## Rattus norvegicus Fga – Fibrinogen alpha chain

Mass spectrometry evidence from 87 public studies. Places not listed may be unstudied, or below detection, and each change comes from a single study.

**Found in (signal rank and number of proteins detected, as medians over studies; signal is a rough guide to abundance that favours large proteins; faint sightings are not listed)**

  skin [no. 6 of 780 (1 study)]
  liver microtissues [no. 13 of 880 (1 study)]
  biotube graft [no. 24 of 1600 (1 study)]
  blood plasma [no. 11 of 230 (3 studies)]
  blood [no. 36 of 1400 (1 study)]
  left atrium [no. 170 of 5600 (1 study)]
  right atrium [no. 220 of 5700 (1 study)]
  colon [no. 130 of 1800 (1 study)]
  lung [no. 220 of 5100 (3 studies, 180 to 420)]
  left ventricle [no. 270 of 5400 (1 study)]
  spleen [no. 200 of 2600 (1 study)]
  cerebrospinal fluid [no. 100 of 730 (2 studies, 99 to 110)]
  heart left ventricle [no. 230 of 3300 (5 studies, 220 to 420)]
  heart primordium [no. 350 of 7200 (1 study)]
  primitive heart tube [no. 400 of 7100 (1 study)]
  right ventricle [no. 280 of 3200 (2 studies, 260 to 290)]
  glomerulus [no. 450 of 6200 (1 study)]
  neurointermediate lobe of pituitary [no. 520 of 7400 (2 studies, 390 to 640)]
  heart [no. 290 of 2100 (12 studies, middle half 240 to 350)]
  liver [no. 380 of 3300 (13 studies, middle half 270 to 410)]
  prostate [no. 430 of 3900 (1 study)]
  bronchoalveolar lavage fluid [no. 160 of 470 (1 study)]
  periodontal ligament [no. 110 of 190 (1 study)]
  heart ventricle [no. 450 of 2100 (1 study)]
  testis [no. 560 of 3000 (4 studies, 290 to 2000)]
  muscle [no. 440 of 1400 (1 study)]
  lateral septum [no. 710 of 3800 (1 study)]
  cerebellum molecular layer [no. 880 of 5100 (1 study)]
  kidney [no. 800 of 4000 (6 studies, 510 to 1400)]
  submandibular gland [no. 900 of 4700 (1 study)]
  cerebellar white matter [no. 950 of 4900 (1 study)]
  skeletal muscle [no. 730 of 2600 (2 studies, 580 to 880)]
  medial prefrontal cortex [no. 1000 of 4500 (1 study)]
  ovary [no. 830 of 2400 (1 study)]
  thymus [no. 1100 of 3800 (1 study)]
  cochlea [no. 840 of 2000 (1 study)]
  trigeminal ganglion [no. 1300 of 4800 (1 study)]
  plantaris muscle [no. 650 of 1100 (1 study)]
  brain [no. 1000 of 2800 (7 studies, 350 to 1700)]
  hippocampus [no. 1400 of 4800 (7 studies, 950 to 5400)]
  nucleus accumbens [no. 1700 of 5900 (2 studies, 1200 to 2200)]
  medial amygdala [no. 1500 of 4500 (1 study)]
  frontal cortex [no. 1900 of 5800 (2 studies, 740 to 3100)]
  visual cortex [no. 1200 of 1900 (1 study)]
  primary hepatocytes [no. 1400 of 2200 (1 study)]
  kidney tubules [no. 2500 of 5900 (1 study)]
  spinal cord [no. 2800 of 5500 (4 studies, 1100 to 4200)]

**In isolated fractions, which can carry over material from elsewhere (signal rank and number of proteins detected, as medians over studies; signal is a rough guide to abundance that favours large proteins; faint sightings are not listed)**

  blood plasma, depleted of abundant proteins [no. 10 of 270 (3 studies, 5 to 12)]
  adrenal cortex, extracellular matrix [no. 15 of 170 (1 study)]
  primary hepatocytes, culture medium [no. 73 of 720 (1 study)]
  right ventricle, mitochondria [no. 170 of 2500 (1 study)]
  precision-cut lung slices, culture medium [no. 50 of 220 (1 study)]
  liver, microsomes [no. 400 of 5400 (1 study)]
  outer renal cortex, depleted of abundant proteins [no. 220 of 1500 (1 study)]
  BxPC-3 cells, extracellular vesicles (Homo sapiens with Rattus norvegicus) [no. 200 of 960 (1 study)]
  frontal cortex, synaptosomes [no. 1800 of 6700 (1 study)]

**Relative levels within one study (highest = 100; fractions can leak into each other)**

  heart 100, spleen 59, lung 56, liver 43, down to brain 4
  lung 100, kidney 19, skeletal muscle 19, testis 6
  liver 100, kidney 77, testis 51, brain 29

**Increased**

  right cerebral cortex of adult rats | MCAO with 1 day reperfusion vs sham | 2.5x (n=4)
  hearts of young Sprague-Dawley rats, males and females pooled | doxorubicin vs saline | 2.2x (n=6)
  left ventricular myocardium of adult male Sprague-Dawley rats | 4 h after 13.5 min ischemia-reperfusion vs early time point, without preconditioning | 4.2x (n=8)
  ventricular heart tissue of 3-week-old rats | Rbm20 knockout vs wild type | 1.7x (n=8)
  liver of adult female Wistar rats | pregnancy (day 18 of gestation) vs non-pregnant | 1.8x (n=7)
  spinal cord of adult Sprague-Dawley rats | cryoapplication spinal cord injury site vs intact (15 h) | 5.3x (n=2)

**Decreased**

  heart tissue of rats | 15 days vs day of myocardial infarction, untreated | 1.9x (n=3)
  left ventricular myocardium of adult male Sprague-Dawley rats | ischemic preconditioning vs no preconditioning, 4 h after reperfusion from 13.5 min ischemia | 2.8x (n=8)
  precision-cut liver slices from adult Wistar rats cultured ex vivo | collagenase (24 h) vs untreated | 3.7x (n=3)
  precision-cut liver slices from adult Wistar rats cultured ex vivo | collagenase plus benzonase (24 h) vs untreated | 4.1x (n=3)
  rat 3D liver microtissues (spheroids of hepatocytes) | 750 µM phenobarbital (72 h) vs untreated | 1.3x (n=4)

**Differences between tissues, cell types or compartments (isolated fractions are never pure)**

  decellularized extracellular matrix from adult Sprague-Dawley rat adrenal cortex | outer fraction vs inner fraction | 1.6x lower (n=6)
  Rattus norvegicus | brain vs liver | 3.2x lower (n=3)
  Rattus norvegicus | kidney vs lung | 2.3x lower (n=8, technical repeats)
  Rattus norvegicus | kidney vs liver | 1.6x lower (n=3)
  Rattus norvegicus | tubules vs glomeruli, after ex vivo perifusion | 17x lower (n=3)
  Rattus norvegicus | liver vs brain | 9.8x higher (n=8, technical repeats)
  Rattus norvegicus | lung vs kidney | 4.8x higher (n=4)
  Rattus norvegicus | skeletal muscle vs liver, both fresh frozen | 4.2x lower (n=4)
  Rattus norvegicus | skeletal muscle vs heart | 4.7x lower (n=8, technical repeats)
  Rattus norvegicus | testis vs liver, both fresh frozen | 2.4x lower (n=4)
  Rattus norvegicus | testis vs kidney | 3x lower (n=4)

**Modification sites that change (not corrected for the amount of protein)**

  S394 phosphorylation (P06399): kidney of Wistar rats | cyclosporine A (3 days) vs saline vehicle | 1.4x lower (n=4)
  S394 phosphorylation (P06399): kidney of Wistar rats | tacrolimus vs DMSO/PEG vehicle | 1.3x lower (n=5)
  S398 phosphorylation (P06399): kidney of Wistar rats | cyclosporine A (3 days) vs saline vehicle | 1.4x lower (n=4)
  S526 phosphorylation (P06399): kidney of Wistar rats | tacrolimus vs DMSO/PEG vehicle | 1.5x lower (n=5)